Title: POLE – DNA polymerase epsilon catalytic subunit, Gallus gallus

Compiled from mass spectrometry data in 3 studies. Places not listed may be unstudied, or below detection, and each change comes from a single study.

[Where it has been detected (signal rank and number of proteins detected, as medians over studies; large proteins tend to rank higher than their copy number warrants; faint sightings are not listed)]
DT40 cells — rank 2300 of 4100 (1 study)
bursa of Fabricius (Gallus gallus with Reticuloendotheliosis virus) — rank 2900 of 5600 (1 study)
midbrain — rank 3600 of 5800 (1 study)

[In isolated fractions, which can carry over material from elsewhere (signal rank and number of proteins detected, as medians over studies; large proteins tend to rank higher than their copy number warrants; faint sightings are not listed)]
DT40 cells, chromatin — rank 880 of 4200 (1 study)